Title: bhsA (Multiple stress resistance protein BhsA) in Escherichia coli

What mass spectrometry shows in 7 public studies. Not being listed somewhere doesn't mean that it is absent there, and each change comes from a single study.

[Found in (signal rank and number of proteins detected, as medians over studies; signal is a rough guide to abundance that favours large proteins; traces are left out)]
* cultured cells: rank 1200 of 1800 (5 studies, 940 to 1300)

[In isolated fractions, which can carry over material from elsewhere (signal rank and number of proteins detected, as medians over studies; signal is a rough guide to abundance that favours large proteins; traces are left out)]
* cultured cells, insoluble fraction: rank 340 of 2100 (1 study)
* cultured cells, soluble fraction: rank 490 of 2100 (1 study)

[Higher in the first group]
* Escherichia coli cells grown in M9 minimal medium; strain LY177 vs strain BW25113, both in glucose: 1.7x (n=3)

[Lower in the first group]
* Escherichia coli K-12 MG1655 cultures; lon E240K suppressor vs rnpA49 parent, both at 30 C: 2.6x (n=2)
* Escherichia coli K-12 MG1655 cultures; lon E240K suppressor vs rnpA49 parent, both at 40 C: 4.8x (n=2)
* Escherichia coli K-12 MG1655 cultures; 5x rnpA49 amplification vs rnpA49 parent, both at 30 C: 2.9x (n=2)
* Escherichia coli K-12 MG1655 cultures; 5x rnpA49 amplification vs rnpA49 parent, both at 40 C: 3.9x (n=2)
* Escherichia coli BW25113 cells grown anaerobically in LB with nitrate; mnmA deletion vs wild type: 2.2x (n=3)